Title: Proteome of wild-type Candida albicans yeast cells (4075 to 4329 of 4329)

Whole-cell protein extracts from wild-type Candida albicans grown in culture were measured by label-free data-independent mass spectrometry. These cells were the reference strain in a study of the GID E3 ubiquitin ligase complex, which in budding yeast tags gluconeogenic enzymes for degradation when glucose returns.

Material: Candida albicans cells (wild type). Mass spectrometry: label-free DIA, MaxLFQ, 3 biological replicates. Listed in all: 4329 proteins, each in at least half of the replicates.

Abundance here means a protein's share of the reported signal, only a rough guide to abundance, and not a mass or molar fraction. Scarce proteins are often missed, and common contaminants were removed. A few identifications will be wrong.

• ZCF13  2.7 ppm
• CAALFM_C402080WA Mitochondrial thiamine pyrophosphate carrier 1  2.7 ppm
• CAALFM_C403690CA Uncharacterized protein  2.7 ppm, found in 2 of 3
• MED19 Mediator of RNA polymerase II transcription subunit 19  2.7 ppm, found in 2 of 3
• STB5 Stb5p  2.6 ppm
• CAALFM_C603040CA Phosphatidylinositol-3,5-bisphosphate 5-phosphatase  2.6 ppm
• HUB1 Ubiquitin-like modifier HUB1  2.6 ppm
• CAALFM_CR02510WA C2H2-type domain-containing protein  2.6 ppm
• CAALFM_CR05330WA Uncharacterized protein  2.6 ppm
• UGA2 Succinate-semialdehyde dehydrogenase  2.6 ppm
• CAALFM_C402920WA B30.2/SPRY domain-containing protein  2.6 ppm
• CAALFM_C304230WA RNA helicase  2.6 ppm
• CWC2 Pre-mRNA-splicing factor CWC2  2.6 ppm
• CAALFM_CR02570CA Triglyceride lipase  2.6 ppm
• CAALFM_C401130CA HIT-type domain-containing protein  2.6 ppm
• VPS20 ESCRT-III subunit protein  2.6 ppm
• CAALFM_CR09440CA Uncharacterized protein  2.6 ppm
• ATC1 Cell wall acid trehalase ATC1  2.5 ppm, found in 2 of 3
• CAALFM_C304420WA HECT-type E3 ubiquitin transferase  2.5 ppm
• HGT16 Quinate transporter  2.5 ppm
• CAALFM_C700130WA tRNA-specific adenosine deaminase  2.5 ppm
• CAALFM_C208420WA HhH-GPD domain-containing protein  2.5 ppm
• CAALFM_C203760CA Protein kinase  2.5 ppm
• CAALFM_C306610WA Uncharacterized protein  2.5 ppm
• CAALFM_C204320WA Uncharacterized protein  2.4 ppm
• CAALFM_CR05140WA Very-long-chain (3R)-3-hydroxyacyl-CoA dehydratase  2.4 ppm
• CAALFM_C403370CA SRPBCC domain-containing protein  2.4 ppm
• CAALFM_C208850CA Glyoxylate reductase  2.4 ppm
• MDM34 Mitochondrial distribution and morphology protein 34  2.4 ppm
• VPS3 CORVET complex subunit  2.4 ppm
• CAALFM_C200940WA Uncharacterized protein  2.4 ppm
• FGR15 Filamentous growth regulator 15  2.3 ppm
• BMT4 Beta-mannosyltransferase 4  2.3 ppm
• CTA4 Oleate-activated transcription factor  2.3 ppm
• BUD14 Protein phosphatase regulator  2.3 ppm
• CHL4 Chl4p  2.3 ppm
• CAALFM_CR10180WA Uncharacterized protein  2.3 ppm
• CAALFM_CR00820CA RWD domain-containing protein  2.3 ppm
• HOL4 Hol4p  2.3 ppm
• CAALFM_C110320WA N-acetylglucosaminylphosphatidylinositol deacetylase  2.3 ppm
• PEP12 SNAP receptor  2.2 ppm
• PEX2 Ubiquitin-protein ligase peroxin 2  2.2 ppm
• CAALFM_C307140CA Uncharacterized protein  2.2 ppm
• CAALFM_C504050WA SMP-LTD domain-containing protein  2.2 ppm
• CAALFM_C304740CA DNA topoisomerase  2.2 ppm
• ESP1 separase  2.2 ppm, found in 2 of 3
• SFU1 Suppressor of ferric uptake 1  2.2 ppm
• CAALFM_C307540CA Uncharacterized protein  2.2 ppm
• EAF7 Chromatin modification-related protein EAF7  2.2 ppm
• SPT10 Spt10p  2.2 ppm
• CAALFM_C401470WA SCF ubiquitin ligase complex subunit  2.2 ppm
• CAALFM_C604470CA RING-type E3 ubiquitin transferase  2.1 ppm, found in 2 of 3
• CAALFM_CR06140WA Uncharacterized protein  2.1 ppm
• TRK1 Potassium transporter TRK1  2.1 ppm
• CAALFM_C202040WA Uncharacterized protein  2.1 ppm
• CAALFM_CR04460CA Uncharacterized protein  2.1 ppm, found in 2 of 3
• LYS5 holo-[acyl-carrier-protein] synthase  2.1 ppm
• VAM3 SNAP receptor  2.1 ppm, found in 2 of 3
• GYP8 Oxidant-induced cell-cycle arrest protein 5  2.1 ppm
• RHA1 Zn(2)-C6 fungal-type domain-containing protein  2.1 ppm
• SRD1 Srd1p  2.1 ppm
• CAALFM_C501350WA TECPR1-like DysF domain-containing protein  2.1 ppm
• CAALFM_C209710CA VHS domain-containing protein  2 ppm
• CAALFM_C206710WA NAD-dependent epimerase/dehydratase domain-containing protein  2 ppm, found in 2 of 3
• OPT8 Opt8p  2 ppm
• CAALFM_C104990CA C3H1-type domain-containing protein  2 ppm
• CAALFM_C101950CA Late endosome and vacuole interface protein 10  2 ppm
• CAALFM_C703820CA DUF4259 domain-containing protein  2 ppm
• FEN12 Elongation of fatty acids protein  2 ppm, found in 2 of 3
• STE13 Ste13p  2 ppm
• CAALFM_C502060WA Uncharacterized protein  2 ppm
• PFA5 Palmitoyltransferase PFA5  2 ppm
• ZRT3 Zn(2+) transporter  1.9 ppm
• CAALFM_C106420CA Protein DSF2  1.9 ppm
• CAALFM_C503870CA Uncharacterized protein  1.9 ppm
• CAALFM_C504540CA Uncharacterized protein  1.9 ppm
• CAALFM_C400750CA Uncharacterized protein  1.9 ppm
• CAALFM_C306550CA TFIIH complex subunit  1.9 ppm
• VPS28 Vacuolar protein sorting-associated protein 28  1.9 ppm
• CAALFM_C406420WA SBE2/SBE22 middle domain-containing protein  1.9 ppm, found in 2 of 3
• CAALFM_CR00290WA Uncharacterized protein  1.9 ppm
• SEF2 Sef2p  1.8 ppm
• KIP3 Kinesin-like protein  1.8 ppm
• STP3 Transcriptional regulator STP3  1.8 ppm, found in 2 of 3
• CAALFM_CR07870WA Altered inheritance of mitochondria protein 32  1.8 ppm
• CAALFM_C306530WA Uracil-DNA glycosylase-like domain-containing protein  1.8 ppm
• HPC2 Hpc2p  1.8 ppm
• CAALFM_C110360CA Protein YTP1-like C-terminal domain-containing protein  1.8 ppm
• CAALFM_CR02100CA tRNA-binding domain-containing protein  1.8 ppm
• CAALFM_CR01770CA DUF726-domain-containing protein  1.8 ppm
• CAALFM_C101710WA Uncharacterized protein  1.8 ppm
• TES1 Tes1p  1.8 ppm, found in 2 of 3
• ADF1 Adherence factor  1.8 ppm
• KTR2 Mannosyltransferase  1.8 ppm
• REP1 Rep1p  1.8 ppm
• CAALFM_C203290WA Solute carrier family 66 member 3  1.8 ppm
• PEP7 Pep7p  1.8 ppm
• CAALFM_C105280WA Golgi pH regulator  1.8 ppm
• CAALFM_C202840CA UPF0507 protein C2_02840C_A  1.7 ppm
• CAALFM_C406770WA Zinc transporter  1.7 ppm, found in 2 of 3
• CAALFM_C304630WA Mitochondrial thiamine pyrophosphate carrier 1  1.7 ppm
• CAALFM_C604120CA Spc7 kinetochore protein domain-containing protein  1.7 ppm
• CAALFM_C201910WA Peptidyl-tRNA hydrolase  1.7 ppm
• CAALFM_C206090WA Uncharacterized protein  1.7 ppm
• CAALFM_CR09990WA BTB domain-containing protein  1.6 ppm
• CAALFM_C600710WA Uncharacterized protein  1.6 ppm
• GUP1 Membrane-bound O-acyltransferase GUP1  1.6 ppm
• HRQ2 Hrq2p  1.6 ppm
• CAALFM_C405000WA Uncharacterized protein  1.6 ppm
• KIP4 Kip4p  1.6 ppm
• CAALFM_C301800CA Uncharacterized protein  1.6 ppm
• CAALFM_C500610CA Uncharacterized protein  1.6 ppm, found in 2 of 3
• BUL4 Bul4p  1.6 ppm
• CSA6 Spindle pole body protein CSA6  1.6 ppm
• CAALFM_CR04880WA low-specificity L-threonine aldolase  1.6 ppm
• CAALFM_C207390CA Altered inheritance of mitochondria protein 44  1.6 ppm, found in 2 of 3
• PRP18 Pre-mRNA-splicing factor 18  1.6 ppm, found in 2 of 3
• CAALFM_C602020CA Peroxin 20  1.5 ppm, found in 2 of 3
• VPS15 non-specific serine/threonine protein kinase  1.5 ppm
• MEC1 Serine/threonine-protein kinase MEC1  1.5 ppm, found in 2 of 3
• IMP2 Mitochondrial inner membrane protease subunit  1.5 ppm, found in 2 of 3
• USO5 Uso5p  1.5 ppm, found in 2 of 3
• CAALFM_C500800CA Indoleamine 2,3-dioxygenase  1.5 ppm
• VPS8 CORVET complex membrane-binding subunit  1.5 ppm, found in 2 of 3
• CBF1 Transcriptional regulator CBF1  1.5 ppm
• CAALFM_CR00600CA SPIN90/Ldb17 leucine-rich domain-containing protein  1.5 ppm, found in 2 of 3
• CCZ1 CCZ1/INTU/HSP4 first Longin domain-containing protein  1.4 ppm, found in 2 of 3
• SKN7 Transcription factor SKN7  1.4 ppm
• CAALFM_C202110CA Uncharacterized protein  1.4 ppm
• CAALFM_C114310WA Deoxycytidylate deaminase  1.4 ppm
• DSE1 Protein DSE1  1.4 ppm
• CRZ1 Transcriptional regulator CRZ1  1.4 ppm
• SPT14 Phosphatidylinositol N-acetylglucosaminyltransferase GPI3 subunit  1.4 ppm, found in 2 of 3
• AOX2 Alternative oxidase  1.4 ppm
• CAALFM_C107470CA Double-stranded DNA-dependent ATPase  1.4 ppm, found in 2 of 3
• KRP1 Kinetochore protein mis13  1.4 ppm
• CAALFM_C403530WA Uncharacterized protein  1.4 ppm
• CAALFM_C604140CA Uncharacterized protein  1.4 ppm
• POX1 Acyl-coenzyme A oxidase  1.3 ppm
• MNT3 Probable mannosyltransferase MNT3  1.3 ppm
• CAALFM_C206760CA Uncharacterized protein  1.3 ppm
• WSS1 Metalloendopeptidase  1.3 ppm, found in 2 of 3
• FCY2 Fcy2p  1.3 ppm, found in 2 of 3
• MSS11 Transcription activator MSS11  1.3 ppm
• CAALFM_C201570WA N-acetyltransferase domain-containing protein  1.3 ppm, found in 2 of 3
• MMS22 Mms22p  1.3 ppm
• CAALFM_C502220CA Polyphosphatase  1.3 ppm
• DBR1 RNA lariat debranching enzyme  1.3 ppm
• CAALFM_C604300WA Uncharacterized protein  1.3 ppm
• CAALFM_C401300WA Mitochondrial import inner membrane translocase subunit TIM50  1.3 ppm, found in 2 of 3
• GPI10 GPI mannosyltransferase 3  1.3 ppm, found in 2 of 3
• CAALFM_C403860CA Uncharacterized protein  1.2 ppm, found in 2 of 3
• CAALFM_CR04850CA Uncharacterized protein  1.2 ppm, found in 2 of 3
• CAALFM_C109340CA Uncharacterized protein  1.2 ppm
• ALS2 Agglutinin-like protein 2  1.2 ppm
• RTA3 Sphingoid long-chain base transporter RSB1  1.2 ppm
• CAALFM_CR06290CA Uncharacterized protein  1.2 ppm, found in 2 of 3
• CAALFM_C505010WA Uncharacterized protein  1.2 ppm
• CAALFM_C306520CA Brl1/Brr6 domain-containing protein  1.2 ppm
• CAALFM_C204750WA Uncharacterized protein  1.2 ppm
• CAALFM_C101930WA AMP-activated protein kinase glycogen-binding domain-containing protein  1.1 ppm
• CAALFM_C404980WA Acetyl-CoA transporter  1.1 ppm, found in 2 of 3
• SCW11 Glucan endo-1\3-beta-D-glucosidase  1.1 ppm, found in 2 of 3
• SNG4 Sng4p  1.1 ppm
• ZCF5  1.1 ppm
• CAALFM_C307650CA Uncharacterized protein  1.1 ppm
• MNE1 Uncharacterized protein  1.1 ppm
• FGR38 Fgr38p  1.1 ppm, found in 2 of 3
• CAALFM_CR03930CA Brl1/Brr6 domain-containing protein  1 ppm
• CAALFM_C400740WA Ribonuclease P/MRP protein subunit  1 ppm, found in 2 of 3
• CZF1 Zinc cluster transcription factor CZF1  1 ppm
• CAALFM_C403580WA Uncharacterized protein  1 ppm, found in 2 of 3
• CAALFM_C100760WA Uncharacterized protein  1 ppm
• PXA1 ATP-binding cassette long-chain fatty acid transporter  1 ppm, found in 2 of 3
• CAALFM_C203490CA Uncharacterized protein  1 ppm, found in 2 of 3
• ECM38 Ecm38p  0.99 ppm, found in 2 of 3
• CAALFM_C208960CA Arrestin C-terminal-like domain-containing protein  0.98 ppm
• CAALFM_C700040CA Uncharacterized protein  0.98 ppm
• CAALFM_C503810CA Uncharacterized protein  0.98 ppm
• CAALFM_C201870CA Xylanolytic transcriptional activator regulatory domain-containing protein  0.93 ppm
• CAALFM_C109220WA Major facilitator superfamily (MFS) profile domain-containing protein  0.93 ppm
• ARO80 Aro80p  0.92 ppm
• UGA3 Uga3p  0.92 ppm
• CAALFM_C111010CA Peroxin/Ferlin domain-containing protein  0.91 ppm
• INP51 phosphoinositide 5-phosphatase  0.89 ppm, found in 2 of 3
• CWC24 Pre-mRNA-splicing factor CWC24  0.87 ppm
• ARG11 Mitochondrial thiamine pyrophosphate carrier 1  0.87 ppm, found in 2 of 3
• CAALFM_C114470WA mRNA splicing protein  0.87 ppm
• HGT18 Hgt18p  0.87 ppm, found in 2 of 3
• CAALFM_C305090CA Uncharacterized protein  0.86 ppm
• CAALFM_C104510WA Uncharacterized protein  0.86 ppm, found in 2 of 3
• MIG1 Regulatory protein MIG1  0.85 ppm
• CAALFM_CR09840CA Uncharacterized protein  0.85 ppm, found in 2 of 3
• OAC1 Mitochondrial thiamine pyrophosphate carrier 1  0.83 ppm, found in 2 of 3
• SKY2 non-specific serine/threonine protein kinase  0.83 ppm
• CAALFM_C604410CA Enoyl reductase (ER) domain-containing protein  0.82 ppm
• HRD1 RING-type E3 ubiquitin transferase  0.82 ppm
• UBC15 Ubc15p  0.82 ppm, found in 2 of 3
• CAALFM_C502680WA Uncharacterized protein  0.81 ppm
• CAALFM_C106350WA Uncharacterized protein  0.81 ppm
• CAALFM_CR02960WA Uncharacterized protein  0.81 ppm
• CAALFM_C107980CA Swi5-domain-containing protein  0.79 ppm
• CAALFM_C300510WA Uncharacterized protein  0.78 ppm
• CAALFM_C209480WA HORMA domain-containing protein  0.78 ppm, found in 2 of 3
• ZCF10  0.76 ppm, found in 2 of 3
• CAALFM_CR10630WA PIH1 N-terminal domain-containing protein  0.76 ppm
• RTC1 Restriction of telomere capping protein 1  0.75 ppm, found in 2 of 3
• IRS4 Increased rDNA silencing protein 4  0.74 ppm
• RDH54 DNA repair and recombination protein RDH54  0.73 ppm, found in 2 of 3
• ZCF23 Glucose starvation modulator protein 1  0.72 ppm
• ZRT2 Low-affinity Zn(2+) transporter  0.72 ppm
• CAALFM_C405220CA Anaphase-promoting complex subunit 5  0.66 ppm
• PEP3 Tethering complex subunit  0.66 ppm
• CAALFM_C207430CA Trifunctional uridine nucleosidase/nicotinamide riboside hydrolase/nicotinic acid riboside hydrolase  0.66 ppm, found in 2 of 3
• ULP2 SUMO protease  0.65 ppm
• PRN3 Prn3p  0.65 ppm, found in 2 of 3
• CAALFM_C107150WA Uncharacterized protein  0.64 ppm
• ATG20 Autophagy-related protein 20  0.64 ppm
• ICE2 ICE2-domain-containing protein  0.63 ppm
• ZCF18  0.62 ppm, found in 2 of 3
• CAALFM_C104960CA SCF ubiquitin ligase complex subunit  0.58 ppm
• APG7 Ubiquitin-like modifier-activating enzyme ATG7  0.57 ppm, found in 2 of 3
• CAALFM_CR06380CA Uncharacterized protein  0.57 ppm
• CWC21 Pre-mRNA-splicing factor CWC21  0.57 ppm
• PDE1 3'\5'-cyclic-nucleotide phosphodiesterase PDE1  0.55 ppm, found in 2 of 3
• WOR2 White-opaque regulator 2  0.53 ppm, found in 2 of 3
• GAL4 Galactose-responsive transcription factor  0.52 ppm
• ZCF7  0.49 ppm, found in 2 of 3
• GPI15 Phosphatidylinositol N-acetylglucosaminyltransferase  0.48 ppm, found in 2 of 3
• BTA1 Bta1p  0.47 ppm, found in 2 of 3
• CAALFM_C601200WA Uncharacterized protein  0.46 ppm, found in 2 of 3
• ATG15 Putative lipase ATG15  0.46 ppm, found in 2 of 3
• CAALFM_CR10420WA Mitochondrial distribution and morphology protein 32  0.43 ppm, found in 2 of 3
• CAALFM_C704170WA Tubulin binding cofactor C-like domain-containing protein  0.43 ppm, found in 2 of 3
• CAALFM_C500380WA HTH CENPB-type domain-containing protein  0.42 ppm
• CAALFM_C114200WA Protein GMH1  0.42 ppm, found in 2 of 3
• RAD59 DNA repair and recombination protein RAD52  0.41 ppm, found in 2 of 3
• ELA1 Elongin-A  0.4 ppm, found in 2 of 3
• CAALFM_C205960CA Uncharacterized protein  0.39 ppm
• ZCF9  0.36 ppm
• STP4 Transcriptional regulator STP4  0.33 ppm
• CAALFM_C111970CA Uncharacterized protein  0.33 ppm
• CAALFM_C603150CA DnaJ homologue subfamily C member 28 conserved domain-containing protein  0.3 ppm, found in 2 of 3
• PFA4 Palmitoyltransferase PFA4  0.28 ppm, found in 2 of 3
• BRG1 Biofilm regulator 1  0.25 ppm, found in 2 of 3
• RFX1 Transcriptional regulator RFX1  0.22 ppm, found in 2 of 3
• CAALFM_C702540WA Uncharacterized protein  0.22 ppm
• CAALFM_C106410WA Uncharacterized protein  0.2 ppm
• EVP1 Uncharacterized protein  0.17 ppm, found in 2 of 3
• CAALFM_C207270WA Flavin reductase like domain-containing protein  0.16 ppm
• LYS142 Lys142p  0.16 ppm, found in 2 of 3
• CAALFM_C205490WA Uncharacterized protein  0.16 ppm
• ACE2 Cell wall transcription factor ACE2  0.15 ppm, found in 2 of 3
• RLM1 Rlm1p  0.13 ppm, found in 2 of 3
• JHD1 JmjC domain-containing histone demethylation protein 1  0.076 ppm, found in 2 of 3